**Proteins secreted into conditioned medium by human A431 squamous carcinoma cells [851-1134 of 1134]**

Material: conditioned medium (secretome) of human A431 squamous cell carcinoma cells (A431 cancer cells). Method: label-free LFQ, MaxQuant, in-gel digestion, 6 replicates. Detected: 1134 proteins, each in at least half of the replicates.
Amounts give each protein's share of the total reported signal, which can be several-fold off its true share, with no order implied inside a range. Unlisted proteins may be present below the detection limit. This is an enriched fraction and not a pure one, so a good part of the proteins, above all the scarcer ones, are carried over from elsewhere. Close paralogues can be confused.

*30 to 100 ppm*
symbol	protein_name	annotated_in
ABCE1	ATP-binding cassette sub-family E member 1	cytoplasm and mitochondrion
ADGRG1	Adhesion G-protein coupled receptor G1	cell membrane and secreted
ADPRS	ADP-ribosylhydrolase ARH3	nucleus and cytoplasm
AGL	Glycogen debranching enzyme	cytoplasm
ALDH7A1	Alpha-aminoadipic semialdehyde dehydrogenase	cytoplasm and cytosol
ANXA11	Annexin A11	cytoplasm and melanosome
AP1G1	AP-1 complex subunit gamma-1	Golgi and cytoplasmic vesicle
ARF1/ARF3	ADP-ribosylation factor 1	Golgi and synapse
ARMT1	Damage-control phosphatase ARMT1	
ATP1B3	Sodium/potassium-transporting ATPase subunit beta-3	apical cell membrane and basolateral cell membrane
B3GNT2	N-acetyllactosaminide beta-1,3-N-acetylglucosaminyltransferase 2	Golgi
C1GALT1C1	C1GALT1-specific chaperone 1	membrane
CA9	Carbonic anhydrase 9	nucleus and nucleolus
CASP3	Caspase-3	cytoplasm
CAT	Catalase	peroxisome
CDC42	Cell division control protein 42 homolog	cell membrane and cytoplasm
CIAPIN1	Anamorsin	cytoplasm and nucleus
COLGALT1	Procollagen galactosyltransferase 1	endoplasmic reticulum
CPNE1	Copine-1	nucleus and cytoplasm
CPNE3	Copine-3	nucleus and cytoplasm
CPSF6	Cleavage and polyadenylation specificity factor subunit 6	nucleus and nucleoplasm
CTBS	Di-N-acetylchitobiase	lysosome
CTSB	Cathepsin B	lysosome and melanosome
CUTA	Protein CutA	
CZIB	CXXC motif containing zinc binding protein	
DIAPH1	Protein diaphanous homolog 1	cell membrane and cell projection
DPP7	Dipeptidyl peptidase 2	lysosome and cytoplasmic vesicle
DPYSL2	Dihydropyrimidinase-related protein 2	cytoplasm and cytosol
ECHS1	Enoyl-CoA hydratase, mitochondrial	mitochondrion
ECI1	Enoyl-CoA delta isomerase 1, mitochondrial	mitochondrion
EIF3E	Eukaryotic translation initiation factor 3 subunit E	cytoplasm and nucleus
EIF5	Eukaryotic translation initiation factor 5	cytoplasm
ENOPH1	Enolase-phosphatase E1	cytoplasm and nucleus
EPHB3	Ephrin type-B receptor 3	cell membrane and cell projection
EPHB4	Ephrin type-B receptor 4	cell membrane
ERH	Enhancer of rudimentary homolog	nucleus
FBXO2	F-box only protein 2	cytoplasm and microsome membrane
FNTA	Protein farnesyltransferase/geranylgeranyltransferase type-1 subunit alpha	
GEMIN5	Gem-associated protein 5	nucleus and nucleoplasm
GNAI3/GNAI1/GNAI2	Guanine nucleotide-binding protein G(i) subunit alpha-3	cytoplasm and cell membrane
GNB2/GNB4	Guanine nucleotide-binding protein G(I)/G(S)/G(T) subunit beta-2	cytoplasm and perinuclear region
GNPNAT1	Glucosamine 6-phosphate N-acetyltransferase	Golgi and endosome membrane
GSPT1	Eukaryotic peptide chain release factor GTP-binding subunit ERF3A	
HADH	Hydroxyacyl-coenzyme A dehydrogenase, mitochondrial	mitochondrion
HAT1	Histone acetyltransferase type B catalytic subunit	nucleus and mitochondrion
HCFC1	Host cell factor 1	cytoplasm and nucleus
HMBS	Porphobilinogen deaminase	cytoplasm and cytosol
HNRNPF	Heterogeneous nuclear ribonucleoprotein F	nucleus and nucleoplasm
HNRNPM	Heterogeneous nuclear ribonucleoprotein M	nucleus and nucleolus
IDI1	Isopentenyl-diphosphate Delta-isomerase 1	peroxisome
IMPA1	Inositol monophosphatase 1	cytoplasm
ITM2B	Integral membrane protein 2B	Golgi and cell membrane
KPNA4	Importin subunit alpha-3	cytoplasm and nucleus
LARS1	Leucine--tRNA ligase, cytoplasmic	cytoplasm
LNPEP	Leucyl-cystinyl aminopeptidase	cell membrane and secreted
LYPLA1	Acyl-protein thioesterase 1	cytoplasm and cell membrane
MAN2B1	Lysosomal alpha-mannosidase	lysosome
MAN2B2	Epididymis-specific alpha-mannosidase	secreted
MATR3	Matrin-3	nucleus
MCM2	DNA replication licensing factor MCM2	nucleus and chromosome
MCM6	DNA replication licensing factor MCM6	nucleus and chromosome
MEMO1	Protein MEMO1	
METAP2	Methionine aminopeptidase 2	cytoplasm
MMP14	Matrix metalloproteinase-14	cell membrane and melanosome
MTREX	Exosome RNA helicase MTR4	nucleus and nucleoplasm
MVD	Diphosphomevalonate decarboxylase	cytoplasm
NAP1L4	Nucleosome assembly protein 1-like 4	nucleus and cytoplasm
NAPA	Alpha-soluble NSF attachment protein	cell membrane
NAPRT	Nicotinate phosphoribosyltransferase	cytoplasm and cytosol
NHERF1	Na(+)/H(+) exchange regulatory cofactor NHE-RF1	cytoplasm and apical cell membrane
NMT1	Glycylpeptide N-tetradecanoyltransferase 1	cytoplasm and cytosol
NPM3	Nucleoplasmin-3	nucleus and nucleolus
P3H1	Prolyl 3-hydroxylase 1	endoplasmic reticulum and secreted
PABPC4	Polyadenylate-binding protein 4	cytoplasm
PAFAH1B2	Platelet-activating factor acetylhydrolase IB subunit alpha2	cytoplasm
PAIP1	Polyadenylate-binding protein-interacting protein 1	cytoplasm
PCBD1	Pterin-4-alpha-carbinolamine dehydratase	cytoplasm and nucleus
PDCD10	Programmed cell death protein 10	cytoplasm and Golgi
PDCD6	Programmed cell death protein 6	endoplasmic reticulum and cytoplasmic vesicle
PDXK	Pyridoxal kinase	cytoplasm and cytosol
PFDN2	Prefoldin subunit 2	nucleus and cytoplasm
PIR	Pirin	nucleus and cytoplasm
PLCB3	1-phosphatidylinositol 4,5-bisphosphate phosphodiesterase beta-3	cytoplasm and membrane
PLPBP	Pyridoxal phosphate homeostasis protein	
PLXNA1	Plexin-A1	cell membrane
PLXNA2	Plexin-A2	cell membrane
PMM2	Phosphomannomutase 2	cytoplasm
PPIF	Peptidyl-prolyl cis-trans isomerase F, mitochondrial	mitochondrion
PPIH	Peptidyl-prolyl cis-trans isomerase H	nucleus and cytoplasm
PPL	Periplakin	cell junction and desmosome
PPP1CB	Serine/threonine-protein phosphatase PP1-beta catalytic subunit	cytoplasm and nucleus
PPP2R2A/PPP2R2B/PPP2R2D	Serine/threonine-protein phosphatase 2A 55 kDa regulatory subunit B alpha isoform	
PPP5C	Serine/threonine-protein phosphatase 5	nucleus and cytoplasm
PSMB9	Proteasome subunit beta type-9	cytoplasm and nucleus
PSMC1	26S proteasome regulatory subunit 4	cytoplasm and nucleus
PSMC2	26S proteasome regulatory subunit 7	cytoplasm
PSMC3	26S proteasome regulatory subunit 6A	cytoplasm and nucleus
PSMD13	26S proteasome non-ATPase regulatory subunit 13	
PSMD4	26S proteasome non-ATPase regulatory subunit 4	
PSMF1	Proteasome inhibitor PI31 subunit	cytoplasm and endoplasmic reticulum
PSMG1	Proteasome assembly chaperone 1	cytoplasm and endoplasmic reticulum
REXO2	Oligoribonuclease, mitochondrial	mitochondrion and cytoplasm
RPA1	Replication protein A 70 kDa DNA-binding subunit	nucleus and pml body
RPIA	Ribose-5-phosphate isomerase	
RPL7A	Large ribosomal subunit protein eL8	cytoplasm
RPS2	Small ribosomal subunit protein uS5	cytoplasm and nucleus
RPS3A	Small ribosomal subunit protein eS1	cytoplasm and nucleus
RPS4X	Small ribosomal subunit protein eS4, X isoform	cytoplasm and nucleus
RRBP1	Ribosome-binding protein 1	endoplasmic reticulum
RSU1	Ras suppressor protein 1	
RTCB	RNA-splicing ligase RtcB homolog	nucleus and cytoplasm
SAA1	Serum amyloid A-1 protein	secreted
SAE1	SUMO-activating enzyme subunit 1	nucleus
SBDS	Ribosome maturation protein SBDS	cytoplasm and nucleus
SDCBP	Syntenin-1	cell junction and focal adhesion
SEC24C	Protein transport protein Sec24C	cytoplasmic vesicle and copii-coated vesicle membrane
SEMA3C	Semaphorin-3C	secreted
SEMA4C	Semaphorin-4C	postsynaptic density membrane and cytoplasmic vesicle
SEPHS1	Selenide, water dikinase 1	cell membrane and nucleus
SERBP1	SERPINE1 mRNA-binding protein 1	cytoplasm and nucleus
SERPINB8	Serpin B8	cytoplasm
SF3B1	Splicing factor 3B subunit 1	nucleus
SHMT1	Serine hydroxymethyltransferase, cytosolic	cytoplasm
SLX4	Structure-specific endonuclease subunit SLX4	nucleus
SNRPA/SNRPB2	U1 small nuclear ribonucleoprotein A	nucleus
SNRPE	Small nuclear ribonucleoprotein E	cytoplasm and cytosol
SOD2	Superoxide dismutase [Mn], mitochondrial	mitochondrion
SRM	Spermidine synthase	
SRP9	Signal recognition particle 9 kDa protein	cytoplasm
SRSF1	Serine/arginine-rich splicing factor 1	cytoplasm and nucleus
SUB1	Activated RNA polymerase II transcriptional coactivator p15	nucleus
THBD	Thrombomodulin	membrane
TSKU	Tsukushi	secreted
TSNAX	Translin-associated protein X	cytoplasm and perinuclear region
TUBA4A	Tubulin alpha-4A chain	cytoplasm and cytoskeleton
UBA3	NEDD8-activating enzyme E1 catalytic subunit	
USP5	Ubiquitin carboxyl-terminal hydrolase 5	cytoplasm and stress granule
VTA1	Vacuolar protein sorting-associated protein VTA1 homolog	cytoplasm and endosome membrane
WDR5	WD repeat-containing protein 5	nucleus
WDR77	Methylosome protein WDR77	nucleus and cytoplasm
XYLT2	Xylosyltransferase 2	Golgi and secreted

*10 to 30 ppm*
symbol	description	annotated_in
AASDHPPT	L-aminoadipate-semialdehyde dehydrogenase-phosphopantetheinyl transferase	cytoplasm and cytosol
ABCA13	ATP-binding cassette sub-family A member 13	cytoplasmic vesicle membrane
AIMP2	Aminoacyl tRNA synthase complex-interacting multifunctional protein 2	cytoplasm and cytosol
AK1	Adenylate kinase isoenzyme 1	cytoplasm
AKR7A2/AKR7L	Aflatoxin B1 aldehyde reductase member 2	mitochondrion and Golgi
AMIGO2	Amphoterin-induced protein 2	cell membrane and nucleus
AP2M1	AP-2 complex subunit mu	cell membrane and membrane
ARHGAP1	Rho GTPase-activating protein 1	cytoplasm
B3GNT5	Lactosylceramide 1,3-N-acetyl-beta-D-glucosaminyltransferase	Golgi
BCAT1	Branched-chain-amino-acid aminotransferase, cytosolic	cytoplasm
BZW1	eIF5-mimic protein 2	
CCAR2	Cell cycle and apoptosis regulator protein 2	nucleus and cytoplasm
CCDC80	Coiled-coil domain-containing protein 80	secreted and extracellular space
CD2AP	CD2-associated protein	cytoplasm and cytoskeleton
CDH13	Cadherin-13	cell membrane and cytoplasm
CDK18	Cyclin-dependent kinase 18	
CEL	Bile salt-activated lipase	secreted
CHID1	Chitinase domain-containing protein 1	secreted and lysosome
CMBL	Carboxymethylenebutenolidase homolog	cytoplasm and cytosol
COPB1	Coatomer subunit beta	cytoplasm and Golgi
COPS6	COP9 signalosome complex subunit 6	nucleus and cytoplasm
CRABP2	Cellular retinoic acid-binding protein 2	cytoplasm and endoplasmic reticulum
CRK	Adapter molecule crk	cytoplasm and cell membrane
CTNND1	Catenin delta-1	cell junction and adherens junction
DBI	Acyl-CoA-binding protein	endoplasmic reticulum and Golgi
DCBLD2	Discoidin, CUB and LCCL domain-containing protein 2	membrane
DCPS	m7GpppX diphosphatase	cytoplasm and nucleus
DDX3X	ATP-dependent RNA helicase DDX3X	cell membrane and nucleus
DENR	Density-regulated protein	cytoplasm
DERA	Deoxyribose-phosphate aldolase	cytoplasm and cytoplasmic granule
DKK1/DKK2	Dickkopf-related protein 1	secreted
DNAJC9	DnaJ homolog subfamily C member 9	nucleus and cytoplasm
DNPEP	Aspartyl aminopeptidase	cytoplasm
DTD1	D-aminoacyl-tRNA deacylase 1	nucleus and cytoplasm
EHD1/EHD3	EH domain-containing protein 1	recycling endosome membrane and early endosome membrane
EIF2B1	Translation initiation factor eIF2B subunit alpha	cytoplasm and cytosol
EIF4B	Eukaryotic translation initiation factor 4B	
ENAH	Protein enabled homolog	cytoplasm and cytoskeleton
ENTPD6	Ectonucleoside triphosphate diphosphohydrolase 6	Golgi and secreted
EPB41L1	Band 4.1-like protein 1	cytoplasm and cytoskeleton
EXOSC8	Exosome complex component RRP43	cytoplasm and nucleus
F3	Tissue factor	membrane and secreted
FAHD1	Oxaloacetate tautomerase FAHD1, mitochondrial	mitochondrion and cytoplasm
FRRS1	Ferric-chelate reductase 1	membrane
FTL	Ferritin light chain	cytoplasmic vesicle and autophagosome
GALNT3	Polypeptide N-acetylgalactosaminyltransferase 3	Golgi
GBE1	1,4-alpha-glucan-branching enzyme	
GDF15	Growth/differentiation factor 15	secreted
GNB1	Guanine nucleotide-binding protein G(I)/G(S)/G(T) subunit beta-1	
H1-2/H1-4/H1-3/…	Histone H1.2	nucleus and chromosome
H1-5	Histone H1.5	nucleus and chromosome
HDAC1	Histone deacetylase 1	nucleus
HIBADH	3-hydroxyisobutyrate dehydrogenase, mitochondrial	mitochondrion
HNRNPUL2	Heterogeneous nuclear ribonucleoprotein U-like protein 2	nucleus
ITGA3	Integrin alpha-3	cell membrane and cell projection
ITGBL1	Integrin beta-like protein 1	secreted
KPNA6/KPNA5/KPNA1	Importin subunit alpha-7	
LRP1	Prolow-density lipoprotein receptor-related protein 1	cell membrane and membrane
MAP4	Microtubule-associated protein 4	cytoplasm and cytoskeleton
MCM4	DNA replication licensing factor MCM4	nucleus and chromosome
MCTS1	Malignant T-cell-amplified sequence 1	cytoplasm
MEAK7	MTOR-associated protein MEAK7	membrane and cytoplasm
NAA50	N-alpha-acetyltransferase 50	cytoplasm and nucleus
NAE1	NEDD8-activating enzyme E1 regulatory subunit	cell membrane
NAGA	Alpha-N-acetylgalactosaminidase	lysosome
NDRG1	Protein NDRG1	cytoplasm and cytosol
NT5C	5'(3')-deoxyribonucleotidase, cytosolic type	cytoplasm
NUDCD1	NudC domain-containing protein 1	cytoplasm and nucleus
NXN	Nucleoredoxin	cytoplasm and cytosol
PAFAH1B3	Platelet-activating factor acetylhydrolase IB subunit alpha1	cytoplasm
PBDC1	Protein PBDC1	
PCDH7	Protocadherin-7	cell membrane
PCOLCE2	Procollagen C-endopeptidase enhancer 2	secreted
PDGFA	Platelet-derived growth factor subunit A	secreted
PFKP	ATP-dependent 6-phosphofructokinase, platelet type	cytoplasm
PITHD1	PITH domain-containing protein 1	cytoplasm
POLR2H	DNA-directed RNA polymerases I, II, and III subunit RPABC3	nucleus and nucleolus
POR	NADPH--cytochrome P450 reductase	endoplasmic reticulum
PPME1	Protein phosphatase methylesterase 1	
PPP1R7	Protein phosphatase 1 regulatory subunit 7	nucleus
PPP6C	Serine/threonine-protein phosphatase 6 catalytic subunit	mitochondrion and cytoplasm
PPT2	Lysosomal thioesterase PPT2	lysosome
PSMC4	26S proteasome regulatory subunit 6B	cytoplasm and nucleus
PSMC5	26S proteasome regulatory subunit 8	cytoplasm and nucleus
PSMD6	26S proteasome non-ATPase regulatory subunit 6	
PTPN11	Tyrosine-protein phosphatase non-receptor type 11	cytoplasm and nucleus
PYCARD	Apoptosis-associated speck-like protein containing a CARD	cytoplasm and inflammasome
RAP1A/RAP1B	Ras-related protein Rap-1A	cell membrane and cytoplasm
RBM3	RNA-binding protein 3	nucleus and cytoplasm
RIOX2	Ribosomal oxygenase 2	nucleus and nucleolus
RNASE4	Ribonuclease 4	secreted
RPL9	Large ribosomal subunit protein uL6	cytoplasm
RPRD1B	Regulation of nuclear pre-mRNA domain-containing protein 1B	nucleus
RPS7	Small ribosomal subunit protein eS7	cytoplasm and cytoskeleton
RTN4	Reticulon-4	endoplasmic reticulum and cell membrane
S100A16	Protein S100-A16	nucleus and nucleolus
S100A8	Protein S100-A8	secreted and cytoplasm
SCFD1	Sec1 family domain-containing protein 1	cytoplasm and endoplasmic reticulum
SEC13	Protein SEC13 homolog	cytoplasmic vesicle and copii-coated vesicle membrane
SEPTIN10	Septin-10	cytoplasm and cytoskeleton
SEPTIN8	Septin-8	cytoplasm and cytoskeleton
SH3BGRL3	SH3 domain-binding glutamic acid-rich-like protein 3	cytoplasm and cytosol
SLC7A5/SLC7A7/SLC7A6	Large neutral amino acids transporter small subunit 1	apical cell membrane and cell membrane
SMARCC2	SWI/SNF complex subunit SMARCC2	nucleus
SNRNP200	U5 small nuclear ribonucleoprotein 200 kDa helicase	nucleus
SNRPF	Small nuclear ribonucleoprotein F	cytoplasm and cytosol
SRSF3	Serine/arginine-rich splicing factor 3	nucleus and cytoplasm
TARDBP	TAR DNA-binding protein 43	
TES	Testin	cytoplasm and cell junction
THUMPD1	THUMP domain-containing protein 1	
TIAL1	Nucleolysin TIAR	nucleus and cytoplasm
TIMP2	Metalloproteinase inhibitor 2	secreted
TKFC	Triokinase/FMN cyclase	
TNC	Tenascin	secreted and extracellular space
TPM4	Tropomyosin alpha-4 chain	cytoplasm and cytoskeleton
TXNDC12	Thioredoxin domain-containing protein 12	endoplasmic reticulum
UCHL5	Ubiquitin carboxyl-terminal hydrolase isozyme L5	cytoplasm and nucleus
UFD1	Ubiquitin recognition factor in ER-associated degradation protein 1	nucleus and cytoplasm
UPF1	Regulator of nonsense transcripts 1	cytoplasm and p-body
UROD	Uroporphyrinogen decarboxylase	cytoplasm and cytosol
USP39	Ubiquitin carboxyl-terminal hydrolase 39	nucleus
UXS1	UDP-glucuronic acid decarboxylase 1	Golgi
VARS1	Valine--tRNA ligase	
XRN2	5'-3' exoribonuclease 2	nucleus and nucleolus
YBX1	Y-box-binding protein 1	cytoplasm and nucleus

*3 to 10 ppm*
gene_name	name	annotated_in
ACY1	Aminoacylase-1	cytoplasm
ATP5F1A	ATP synthase F(1) complex subunit alpha, mitochondrial	mitochondrion and cell membrane
C11orf54	Ester hydrolase C11orf54	nucleus and cytoplasm
CBX1	Chromobox protein homolog 1	nucleus
DLG1	Disks large homolog 1	cell membrane and basolateral cell membrane
EFNB2	Ephrin-B2	cell membrane and cell junction
IRF6	Interferon regulatory factor 6	nucleus and cytoplasm
NEU1	Sialidase-1	lysosome and cell membrane
NHLRC2	NHL repeat-containing protein 2	cytoplasm and cytosol
NIBAN1	Protein Niban 1	cytoplasm and membrane
PITPNA	Phosphatidylinositol transfer protein alpha isoform	cytoplasm and nucleus
PLAA	Phospholipase A-2-activating protein	nucleus and cytoplasm
PUDP	Pseudouridine-5'-phosphatase	
PVR	Poliovirus receptor	cell membrane and secreted
RMDN3	Regulator of microtubule dynamics protein 3	mitochondrion and cytoplasm
SPR	Sepiapterin reductase	cytoplasm
TCEA1/TCEA2	Transcription elongation factor A protein 1	nucleus
XPO5	Exportin-5	nucleus and cytoplasm